## Uncharacterized glycosyl hydrolase Rv3401 (Rv3401) in Mycobacterium tuberculosis

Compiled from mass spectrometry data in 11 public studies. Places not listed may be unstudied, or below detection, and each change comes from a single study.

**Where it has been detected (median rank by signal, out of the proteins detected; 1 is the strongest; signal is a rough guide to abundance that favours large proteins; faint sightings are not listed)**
• cultured cells  no. 370 of 2100 (10 studies, middle half 230 to 510)

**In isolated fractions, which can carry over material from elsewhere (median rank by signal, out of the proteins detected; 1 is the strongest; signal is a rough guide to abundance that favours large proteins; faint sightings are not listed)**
• cultured cells, culture medium  no. 130 of 730 (1 study)

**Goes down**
• acid stress pH 4.5 vs pH 6.5, in culture filtrate of Mycobacterium tuberculosis clinical isolate S169 cultures: quantified only in pH 6.5 (n=3)